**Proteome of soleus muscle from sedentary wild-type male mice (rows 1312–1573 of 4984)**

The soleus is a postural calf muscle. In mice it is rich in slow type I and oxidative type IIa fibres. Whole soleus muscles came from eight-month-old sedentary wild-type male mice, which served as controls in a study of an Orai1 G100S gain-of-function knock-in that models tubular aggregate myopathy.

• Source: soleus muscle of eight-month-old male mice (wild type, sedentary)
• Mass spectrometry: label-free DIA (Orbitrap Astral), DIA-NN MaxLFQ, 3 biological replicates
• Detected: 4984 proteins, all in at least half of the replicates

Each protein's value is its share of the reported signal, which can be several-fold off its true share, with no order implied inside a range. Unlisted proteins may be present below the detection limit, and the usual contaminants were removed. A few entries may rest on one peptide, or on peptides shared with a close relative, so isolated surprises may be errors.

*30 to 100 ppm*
• Abce1 ATP-binding cassette sub-family E member 1 [P61222]
• Abhd16a Phosphatidylserine lipase ABHD16A [Q9Z1Q2]
• Abi3bp ABI family member 3-binding protein [A0A338P6S8]
• Acad11 Acyl-CoA dehydrogenase family member 11 [Q80XL6]
• Acp6 Lysophosphatidic acid phosphatase type 6 [Q8BP40]
• Actr3b/Actr3 Actin-related protein 3B [Q641P0]
• Aimp1 Aminoacyl tRNA synthase complex-interacting multifunctional protein 1 [P31230]
• Aimp2 Aminoacyl tRNA synthase complex-interacting multifunctional protein 2 [Q8R010]
• Aldh5a1 Succinate-semialdehyde dehydrogenase, mitochondrial [Q8BWF0]
• Ano10 Anoctamin-10 [Q8BH79]
• Anpep Aminopeptidase N [P97449]
• Ap2m1 AP-2 complex subunit mu [P84091]
• Apoh Beta-2-glycoprotein 1 [Q01339]
• Arhgdib Rho GDP-dissociation inhibitor 2 [Q61599]
• Arih1 E3 ubiquitin-protein ligase ARIH1 [Q9Z1K5]
• Arl3 ADP-ribosylation factor-like protein 3 [Q9WUL7]
• Armt1 Damage-control phosphatase ARMT1 [A6H630]
• Arpc5l Actin-related protein 2/3 complex subunit 5-like protein [Q9D898]
• Asrgl1 Isoaspartyl peptidase/L-asparaginase [Q8C0M9]
• Atp5if1 ATPase inhibitor, mitochondrial [O35143]
• Atp6v1b2 V-type proton ATPase subunit B, brain isoform [P62814]
• Atp6v1c1 V-type proton ATPase subunit C 1 [Q9Z1G3]
• Bola3 BolA-like protein 3 [Q8CEI1]
• Bpnt2 Golgi-resident adenosine 3',5'-bisphosphate 3'-phosphatase [Q80V26]
• Cald1 Caldesmon 1 [E9QA15]
• Camk2d Calcium/calmodulin-dependent protein kinase type II subunit delta [Q6PHZ2]
• Cap1 Adenylyl cyclase-associated protein 1 [P40124]
• Capg Macrophage-capping protein [P24452]
• Cavin3 Caveolae-associated protein 3 [Q91VJ2]
• Cbr3 Carbonyl reductase [NADPH] 3 [Q8K354]
• Cd300lg CMRF35-like molecule 9 [Q1ERP8]
• Cdc37 Hsp90 co-chaperone Cdc37 [Q61081]
• Ces1d Carboxylesterase 1D [Q8VCT4]
• Ckap5 Cytoskeleton-associated protein 5 [A2AGT5]
• Clpp ATP-dependent Clp protease proteolytic subunit, mitochondrial [O88696]
• Cluh Clustered mitochondria protein homolog [Q5SW19]
• Col2a1 Collagen alpha-1(II) chain [P28481]
• Comt Catechol O-methyltransferase [O88587]
• Copb1 Coatomer subunit beta [Q9JIF7]
• Copb2 Coatomer subunit beta' [O55029]
• Cops2 COP9 signalosome complex subunit 2 [P61202]
• Cops3 COP9 signalosome complex subunit 3 [O88543]
• Coq10b Coenzyme Q-binding protein COQ10 homolog B, mitochondrial [Q3THF9]
• Coq3 Ubiquinone biosynthesis O-methyltransferase, mitochondrial [Q8BMS4]
• Crk Adapter molecule crk [Q64010]
• Crkl Crk-like protein [P47941]
• Csnk2a1 Casein kinase II subunit alpha [Q60737]
• Csnk2b Casein kinase II subunit beta [P67871]
• Csrp1 Cysteine and glycine-rich protein 1 [P97315]
• Cstf1 Cleavage stimulation factor subunit 1 [Q99LC2]
• Cul2 Cullin-2 [Q9D4H8]
• Ddost Dolichyl-diphosphooligosaccharide--protein glycosyltransferase 48 kDa subunit [O54734]
• Ddx1 ATP-dependent RNA helicase DDX1 [Q91VR5]
• Denr Density-regulated protein [Q9CQJ6]
• Dguok Deoxyguanosine kinase, mitochondrial [Q9QX60]
• Diaph1 Protein diaphanous homolog 1 [O08808]
• Dmac1 Distal membrane-arm assembly complex protein 1 [Q9CQ00]
• Dnajc19 Mitochondrial import inner membrane translocase subunit TIM14 [Q9CQV7]
• Dnm1/Dnm2 Dynamin-1 [P39053]
• Dstn Destrin [Q9R0P5]
• Dtna Dystrobrevin alpha [Q9D2N4]
• Dysf Dysferlin [Q9ESD7]
• Ecpas Proteasome adapter and scaffold protein ECM29 [Q6PDI5]
• Eif3c Eukaryotic translation initiation factor 3 subunit C [Q8R1B4]
• Eif3d Eukaryotic translation initiation factor 3 subunit D [O70194]
• Eif4e Eukaryotic translation initiation factor 4E [P63073]
• Eif4g2 Eukaryotic translation initiation factor 4 gamma 2 [Q62448]
• Eif5 Eukaryotic translation initiation factor 5 [P59325]
• Elavl1 ELAV-like protein 1 [P70372]
• Eln Elastin [P54320]
• Eloc Elongin-C [P83940]
• Emc1 ER membrane protein complex subunit 1 [Q8C7X2]
• Emc7 Endoplasmic reticulum membrane protein complex subunit 7 [Q9EP72]
• Eml1 Echinoderm microtubule-associated protein-like 1 [Q05BC3]
• Etf1 Eukaryotic peptide chain release factor subunit 1 [Q8BWY3]
• Fahd2a Oxaloacetate tautomerase Fahd2a, mitochondrial [Q3TC72]
• Fetub Fetuin-B [Q9QXC1]
• Fn1 Fibronectin [P11276]
• Fsd2 Fibronectin type III and SPRY domain-containing protein 2 [Q8BZ52]
• Fxr2 RNA-binding protein FXR2 [Q9WVR4]
• Fyco1 FYVE and coiled-coil domain-containing protein 1 [Q8VDC1]
• Get3 ATPase GET3 [O54984]
• Gfm2 Ribosome-releasing factor 2, mitochondrial [Q8R2Q4]
• Gm56451 Predicted gene, 56451 [A0A338P6I9]
• Gmps GMP synthase [glutamine-hydrolyzing] [Q3THK7]
• Gpd2 Glycerol-3-phosphate dehydrogenase, mitochondrial [Q64521]
• Gpx1 Glutathione peroxidase 1 [P11352]
• Grb2 Growth factor receptor-bound protein 2 [Q60631]
• Gsk3a/Gsk3b Glycogen synthase kinase-3 alpha [Q2NL51]
• Gspt1 Eukaryotic peptide chain release factor GTP-binding subunit ERF3A [Q8R050]
• Gsr Glutathione reductase, mitochondrial [P47791]
• Hacd1 Very-long-chain (3R)-3-hydroxyacyl-CoA dehydratase 1 [Q9QY80]
• Hdgfl3 Hepatoma-derived growth factor-related protein 3 [Q9JMG7]
• Hdlbp Vigilin [Q8VDJ3]
• Hgs Hepatocyte growth factor-regulated tyrosine kinase substrate [Q99LI8]
• Hmgn2 Non-histone chromosomal protein HMG-17 [P09602]
• Hnrnpf Heterogeneous nuclear ribonucleoprotein F [Q9Z2X1]
• Hnrnph2 Heterogeneous nuclear ribonucleoprotein H2 [P70333]
• Hsd17b12 Very-long-chain 3-oxoacyl-CoA reductase [O70503]
• Ilk Scaffold protein ILK [O55222]
• Impdh2 Inosine-5'-monophosphate dehydrogenase 2 [P24547]
• Ipo7 Importin-7 [Q9EPL8]
• Irgm1 Immunity-related GTPase family M protein 1 [Q60766]
• Itgb6 Integrin beta-6 [Q9Z0T9]
• Itih2 Inter-alpha-trypsin inhibitor heavy chain H2 [Q61703]
• Kars1 Lysine--tRNA ligase [Q99MN1]
• Kif5b Kinesin-1 heavy chain [Q61768]
• Kif5c/Kif5b Kinesin heavy chain isoform 5C [P28738]
• Kpna3 Importin subunit alpha-4 [O35344]
• L2hgdh L-2-hydroxyglutarate dehydrogenase, mitochondrial [Q91YP0]
• Lactb2 Endoribonuclease LACTB2 [Q99KR3]
• Lancl1 Glutathione S-transferase LANCL1 [O89112]
• Lcmt1 Leucine carboxyl methyltransferase 1 [A0A0U1RNF2]
• Ldhd Probable D-lactate dehydrogenase, mitochondrial [Q7TNG8]
• Limch1 LIM and calponin homology domains-containing protein 1 [Q3UH68]
• Lmnb2 Lamin-B2 [P21619]
• Lpl Lipoprotein lipase [P11152]
• Lrrc39 Leucine-rich repeat-containing protein 39 [Q8BGI7]
• Lrrc47 Leucine-rich repeat-containing protein 47 [Q505F5]
• Map7d1 MAP7 domain-containing protein 1 [A2AJI0]
• Mapre1 Microtubule-associated protein RP/EB family member 1 [Q61166]
• Mars2 Methionine--tRNA ligase, mitochondrial [Q499X9]
• Matr3 Matrin-3 [Q8K310]
• Mcur1 Mitochondrial calcium uniporter regulator 1 [Q9CXD6]
• Metap2 Methionine aminopeptidase 2 [O08663]
• Mfge8 Lactadherin [P21956]
• Mmab Corrinoid adenosyltransferase MMAB [Q9D273]
• Mri1 Methylthioribose-1-phosphate isomerase [Q9CQT1]
• Mrpl23 Large ribosomal subunit protein uL23m [O35972]
• Mrpl3 Large ribosomal subunit protein uL3m [Q99N95]
• Mrpl37 Large ribosomal subunit protein mL37 [Q921S7]
• Mrpl38 Large ribosomal subunit protein mL38 [Q8K2M0]
• Mrpl45 Large ribosomal subunit protein mL45 [Q9D0Q7]
• Mrpl55 Large ribosomal subunit protein mL55 [Q9CZ83]
• Mrps34 Small ribosomal subunit protein mS34 [Q9JIK9]
• Mrrf Ribosome-recycling factor, mitochondrial [Q9D6S7]
• Msrb3 Methionine-R-sulfoxide reductase B3, mitochondrial [Q8BU85]
• Mt-Cyb Cytochrome b [P00158]
• Myadm Myeloid-associated differentiation marker [O35682]
• Myl4 Myosin light chain 4 [P09541]
• Mylk Myosin light chain kinase, smooth muscle [Q6PDN3]
• Nae1 NEDD8-activating enzyme E1 regulatory subunit [Q8VBW6]
• Nagk N-acetyl-D-glucosamine kinase [Q9QZ08]
• Naprt Nicotinate phosphoribosyltransferase [Q8CC86]
• Ndufaf1 Complex I intermediate-associated protein 30, mitochondrial [Q9CWX2]
• Ndufaf2 NADH dehydrogenase [ubiquinone] 1 alpha subcomplex assembly factor 2 [Q59J78]
• Ndufaf3 NADH dehydrogenase [ubiquinone] 1 alpha subcomplex assembly factor 3 [Q9JKL4]
• Ndufaf4 NADH dehydrogenase [ubiquinone] 1 alpha subcomplex assembly factor 4 [Q9D1H6]
• Ndufb1 NADH dehydrogenase [ubiquinone] 1 beta subcomplex subunit 1 [P0DN34]
• Nexn Nexilin [Q7TPW1]
• Niban1 Protein Niban 1 [Q3UW53]
• Nit1 Deaminated glutathione amidase [Q8VDK1]
• Nmt1 Glycylpeptide N-tetradecanoyltransferase 1 [O70310]
• Nploc4 Nuclear protein localization protein 4 homolog [P60670]
• Nudt2 Bis(5'-nucleosyl)-tetraphosphatase [asymmetrical] [P56380]
• Ociad1 OCIA domain-containing protein 1 [Q9CRD0]
• Osbp Oxysterol-binding protein 1 [Q3B7Z2]
• Pabpc1 Polyadenylate-binding protein 1 [P29341]
• Pacsin2 Protein kinase C and casein kinase substrate in neurons protein 2 [Q9WVE8]
• Palld Palladin [Q9ET54]
• Pcbp3/Pcbp1/Pcbp2 Poly(rC)-binding protein 3 [P57722]
• Pcyt2 Ethanolamine-phosphate cytidylyltransferase [Q922E4]
• Pdk1 [Pyruvate dehydrogenase (acetyl-transferring)] kinase isozyme 1, mitochondrial [Q8BFP9]
• Pfdn1 Prefoldin subunit 1 [Q9CWM4]
• Pfdn2 Prefoldin subunit 2 [O70591]
• Pitrm1 Presequence protease, mitochondrial [Q8K411]
• Plaat3 Phospholipase A and acyltransferase 3 [Q8R3U1]
• Pm20d2 Xaa-Arg dipeptidase [A3KG59]
• Pmm1/Pmm2 Phosphomannomutase 1 [O35621]
• Pon3 Serum paraoxonase/lactonase 3 [Q62087]
• Ppip5k1 Inositol hexakisphosphate and diphosphoinositol-pentakisphosphate kinase 1 [A2ARP1]
• Ppm1a Protein phosphatase 1A [P49443]
• Ppp5c Serine/threonine-protein phosphatase 5 [Q60676]
• Preb Guanine nucleotide-exchange factor SEC12 [Q9WUQ2]
• Prkaa2 5'-AMP-activated protein kinase catalytic subunit alpha-2 [Q8BRK8]
• Prkag1 5'-AMP-activated protein kinase subunit gamma-1 [O54950]
• Psmd4 26S proteasome non-ATPase regulatory subunit 4 [O35226]
• Psmd5 26S proteasome non-ATPase regulatory subunit 5 [Q8BJY1]
• Ptcd3 Small ribosomal subunit protein mS39 [Q14C51]
• Ptges2 Prostaglandin E synthase 2 [Q8BWM0]
• Ptms Parathymosin [Q9D0J8]
• Ptpa Serine/threonine-protein phosphatase 2A activator [P58389]
• Q8VE95 UPF0598 protein C8orf82 homolog
• Rab12 Ras-related protein Rab-12 [P35283]
• Rad23a/Rad23b UV excision repair protein RAD23 homolog A [P54726]
• Rap1b Ras-related protein Rap-1b [Q99JI6]
• Rasip1 Ras-interacting protein 1 [Q3U0S6]
• Rbbp4/Rbbp7 Histone-binding protein RBBP4 [Q60972]
• Rdh14 Retinol dehydrogenase 14 [Q9ERI6]
• Rexo2 Oligoribonuclease, mitochondrial [Q9D8S4]
• Rheb GTP-binding protein Rheb [Q921J2]
• Rhoc/Rhoa Rho-related GTP-binding protein RhoC [Q62159]
• Rpl37a Large ribosomal subunit protein eL43 [P61514]
• Rpl39 Large ribosomal subunit protein eL39 [P62892]
• Rplp2 Large ribosomal subunit protein P2 [P99027]
• Rpn1 Dolichyl-diphosphooligosaccharide--protein glycosyltransferase subunit 1 [Q91YQ5]
• Rps17 Small ribosomal subunit protein eS17 [P63276]
• Rps21 Small ribosomal subunit protein eS21 [Q9CQR2]
• Rps27/Rps27l Small ribosomal subunit protein eS27 [Q6ZWU9]
• Rras2 Ras-related protein R-Ras2 [P62071]
• RtcA RNA 3'-terminal phosphate cyclase [Q9D7H3]
• S100a4 Protein S100-A4 [P07091]
• Sacm1l Phosphatidylinositol-3-phosphatase SAC1 [Q9EP69]
• Sacs Sacsin [Q9JLC8]
• Samhd1 Deoxynucleoside triphosphate triphosphohydrolase SAMHD1 [Q60710]
• Sco1 Protein SCO1 homolog, mitochondrial [Q5SUC9]
• Sec23a Protein transport protein Sec23A [Q01405]
• Septin11/Septin8/Septin6 Septin-11 [Q8C1B7]
• Septin7 Septin-7 [O55131]
• Set Protein SET [Q9EQU5]
• Sh3glb1 Endophilin-B1 [Q9JK48]
• Shmt2 Serine hydroxymethyltransferase, mitochondrial [Q9CZN7]
• Sirt2 NAD-dependent protein deacetylase sirtuin-2 [Q8VDQ8]
• Slc25a13 Electrogenic aspartate/glutamate antiporter SLC25A13, mitochondrial [Q9QXX4]
• Sms Spermine synthase [P97355]
• Snd1 Staphylococcal nuclease domain-containing protein 1 [Q78PY7]
• Snrnp70 U1 small nuclear ribonucleoprotein 70 kDa [Q62376]
• Snrpd2 Small nuclear ribonucleoprotein Sm D2 [P62317]
• Spag9 C-Jun-amino-terminal kinase-interacting protein 4 [Q58A65]
• Srsf1 Serine/arginine-rich splicing factor 1 [Q6PDM2]
• Steap4 Metalloreductase STEAP4 [Q923B6]
• Stk38l Serine/threonine-protein kinase 38-like [Q7TSE6]
• Stoml2 Stomatin-like protein 2, mitochondrial [Q99JB2]
• Sugt1 Protein SGT1 homolog [Q9CX34]
• Sun2 SUN domain-containing protein 2 [Q8BJS4]
• Supv3l1 ATP-dependent RNA helicase SUPV3L1, mitochondrial [Q80YD1]
• Svil Supervillin [Q8K4L3]
• Syne1 Nesprin-1 [Q6ZWR6]
• Tagln3/Tagln2 Transgelin-3 [Q9R1Q8]
• Tango2 Transport and Golgi organization 2 homolog [P54797]
• Tapt1 Transmembrane anterior posterior transformation protein 1 [Q4VBD2]
• Tardbp TAR DNA-binding protein 43 [Q921F2]
• Tars1 Threonine--tRNA ligase 1, cytoplasmic [Q9D0R2]
• Tbcb Tubulin-folding cofactor B [Q9D1E6]
• Tha1 L-threonine aldolase [Q6XPS7]
• Timm17b Mitochondrial import inner membrane translocase subunit Tim17-B [Q9Z0V7]
• Timm21 Mitochondrial import inner membrane translocase subunit Tim21 [Q8CCM6]
• Timm50 Mitochondrial import inner membrane translocase subunit TIM50 [Q9D880]
• Tinagl1 Tubulointerstitial nephritis antigen-like [Q99JR5]
• Tiprl TIP41-like protein [Q8BH58]
• Tma7 Translation machinery-associated protein 7 [Q8K003]
• Tmod1 Tropomodulin-1 [P49813]
• Tmpo Lamina-associated polypeptide 2, isoforms alpha/zeta [Q61033]
• Tomm70 Mitochondrial import receptor subunit TOM70 [Q9CZW5]
• Topaz1 Protein TOPAZ1 [E5FYH1]
• Tor1aip1 Torsin-1A-interacting protein 1 [Q921T2]
• Tpp2 Tripeptidyl-peptidase 2 [Q64514]
• Trip10 Cdc42-interacting protein 4 [Q8CJ53]
• Tsn Translin [Q62348]
• Uap1l1 UDP-N-acetylhexosamine pyrophosphorylase-like protein 1 [Q3TW96]
• Ubr4 E3 ubiquitin-protein ligase UBR4 [A2AN08]
• Uchl3 Ubiquitin carboxyl-terminal hydrolase isozyme L3 [Q9JKB1]
• Ucp3 Putative mitochondrial transporter UCP3 [P56501]
• Ufc1 Ubiquitin-fold modifier-conjugating enzyme 1 [Q9CR09]
• Usp9x Ubiquitin carboxyl-terminal hydrolase 9X [P70398]
• Vars1 Valine--tRNA ligase [Q9Z1Q9]
• Vbp1 Prefoldin subunit 3 [P61759]
• Vldlr Very low-density lipoprotein receptor [P98156]
• Vwa5a von Willebrand factor A domain-containing protein 5A [Q99KC8]
• Xirp2 Xin actin-binding repeat-containing protein 2 [Q4U4S6]
• Xpo1 Exportin-1 [Q6P5F9]
• Ykt6 Synaptobrevin homolog YKT6 [Q9CQW1]